BT_2668 MotA/TolQ/ExbB proton channel, Bacteroides thetaiotaomicron

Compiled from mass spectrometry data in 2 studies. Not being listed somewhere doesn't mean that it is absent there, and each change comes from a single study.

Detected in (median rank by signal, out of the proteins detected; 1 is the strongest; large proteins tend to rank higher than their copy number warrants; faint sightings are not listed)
cultured cells (Bacteroides thetaiotaomicron with Agathobacter rectalis); rank 1100 of 2000 (1 study)
cultured cells; rank 1100 of 2000 (1 study)

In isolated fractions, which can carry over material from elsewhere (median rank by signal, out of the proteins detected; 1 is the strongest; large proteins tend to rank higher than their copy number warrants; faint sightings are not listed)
cultured cells, membranes; rank 700 of 3200 (1 study)